**Dkk3 (Dickkopf-related protein 3), Rattus norvegicus**

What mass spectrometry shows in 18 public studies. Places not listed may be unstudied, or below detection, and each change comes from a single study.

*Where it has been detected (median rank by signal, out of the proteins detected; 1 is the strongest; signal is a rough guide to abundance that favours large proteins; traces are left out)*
- cerebrospinal fluid	#61 of 730 (2 studies, 60 to 62)
- left atrium	#1700 of 5600 (1 study)
- right atrium	#1800 of 5700 (1 study)
- visual cortex	#1100 of 1900 (1 study)
- atrial cardiomyocytes	#1600 of 4400 (1 study)
- PC12 cells	#1700 of 3900 (1 study)
- medial prefrontal cortex	#1900 of 4500 (1 study)
- bone marrow mesenchymal stromal cells	#2500 of 7300 (1 study)
- hippocampus	#2500 of 6400 (4 studies, 2000 to 3900)
- cultured neuronal cells	#2600 of 6300 (1 study)
- frontal cortex	#2500 of 4800 (1 study)
- neurointermediate lobe of pituitary	#3700 of 7400 (2 studies, 3300 to 4000)

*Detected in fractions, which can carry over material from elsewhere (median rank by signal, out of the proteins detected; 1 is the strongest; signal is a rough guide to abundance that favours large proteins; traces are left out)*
- cultured neuronal cells, culture medium	#120 of 2900 (1 study)
- neonatal ventricular myocytes, culture medium	#170 of 620 (1 study)

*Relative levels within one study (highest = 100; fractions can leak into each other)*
- left atrium 100, right atrium 83, left ventricle 7, right ventricle 2

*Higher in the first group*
- Tbx18 transduction vs GFP transduction — neonatal rat ventricular myocytes in culture — 1.4-fold (n=5)

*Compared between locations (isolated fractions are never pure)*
- left atrium vs left ventricle — heart tissue of rats — 15-fold higher (n=3)
- right atrium vs right ventricle — heart tissue of rats — 34-fold higher (n=3)